**SAUSA300_0832 (DUF86 domain-containing protein) in Staphylococcus aureus**

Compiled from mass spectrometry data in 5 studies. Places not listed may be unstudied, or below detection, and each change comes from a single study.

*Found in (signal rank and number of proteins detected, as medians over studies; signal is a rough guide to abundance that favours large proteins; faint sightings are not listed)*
cultured cells [no. 680 of 1500 (5 studies, 580 to 990)]

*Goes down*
growth on bovine serum vs growth on BHI [Staphylococcus aureus JE2 (MRSA) cultures grown on agar]: 1.6× (n=5)
growth in milk vs growth on BHI [Staphylococcus aureus JE2 (MRSA) cultures grown on agar]: 1.9× (n=5)